Homo sapiens ZNF416 (Zinc finger protein 416) [Q9BWM5]

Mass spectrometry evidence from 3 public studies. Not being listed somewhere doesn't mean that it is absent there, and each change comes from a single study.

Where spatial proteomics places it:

- nucleus | NCI-H1975 cells

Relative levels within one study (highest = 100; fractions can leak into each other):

- RPMI-8402 cells 100, MOLT-13 cells 93, P12-ICHIKAWA cells 93, MOLT-14 cells 85, down to COG-LL-356h cells 33

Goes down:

- TBXT-inhibiting DARPin D4 vs control DARPin E3_5, both with non-targeting sgRNA — human UM-Chor1 chordoma cells expressing Cas9 — 4.5-fold (n=3)